**Rbmxrtl (RNA-binding motif protein, X chromosome retrogene-like) in Rattus norvegicus [P84586]**

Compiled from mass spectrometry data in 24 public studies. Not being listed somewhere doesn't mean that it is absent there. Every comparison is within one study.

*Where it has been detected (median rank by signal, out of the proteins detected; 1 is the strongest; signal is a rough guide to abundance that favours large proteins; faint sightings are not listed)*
• cerebellum molecular layer | rank 450 of 5100 (1 study)
• lung | rank 470 of 5100 (1 study)
• bone marrow mesenchymal stromal cells | rank 770 of 7300 (1 study)
• cerebellar white matter | rank 640 of 4900 (1 study)
• skin | rank 280 of 780 (1 study)
• glomerulus | rank 800 of 6200 (1 study)
• trigeminal ganglion | rank 760 of 4800 (1 study)
• neurointermediate lobe of pituitary | rank 970 of 7400 (2 studies, 740 to 1200)
• kidney | rank 1000 of 6200 (2 studies, 670 to 1400)
• skeletal muscle | rank 820 of 3400 (1 study)
• kidney tubules | rank 1100 of 5900 (1 study)
• heart | rank 1800 of 4500 (6 studies, 690 to 4200)
• heart primordium | rank 2500 of 7200 (1 study)
• cardiomyocytes | rank 2200 of 5500 (1 study)
• brain | rank 1700 of 3300 (1 study)
• primitive heart tube | rank 2600 of 7100 (1 study)
• lateral septum | rank 2300 of 3800 (1 study)
• PC12 cells | rank 2400 of 3600 (1 study)

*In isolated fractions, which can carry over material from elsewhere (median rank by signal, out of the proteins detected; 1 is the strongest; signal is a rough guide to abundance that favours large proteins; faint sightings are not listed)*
• L6 myoblasts, membranes | rank 150 of 6200 (1 study)
• spermatids, manchette | rank 100 of 1700 (1 study)
• PC12 cells, culture medium | rank 270 of 1900 (1 study)
• right ventricle, mitochondria | rank 670 of 2500 (1 study)

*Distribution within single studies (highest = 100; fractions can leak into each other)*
• testis 100, lung 92, kidney 85, skeletal muscle 49

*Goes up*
• ATG5 knockout vs wild type [rat PC12 cells (total cell lysate)]: 2.9× (n=3)

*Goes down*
• 1 day of differentiation vs undifferentiated myoblasts [membrane-enriched fraction of rat L6 myoblast cell line differentiated into myotubes]: 1.4× (n=3)
• 3 days of differentiation vs undifferentiated myoblasts [membrane-enriched fraction of rat L6 myoblast cell line differentiated into myotubes]: 1.6× (n=3)
• 7-day myotubes vs undifferentiated myoblasts [membrane-enriched fraction of rat L6 myoblast cell line differentiated into myotubes]: 1.4× (n=3)

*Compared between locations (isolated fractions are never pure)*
• leg muscle vs kidney [Rattus norvegicus]: 1.6× lower (n=4)

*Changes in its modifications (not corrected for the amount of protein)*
• S329 phosphorylation (P84586): aripiprazole vs untreated [differentiated rat L6 myotubes]: 1.7× higher (n=4)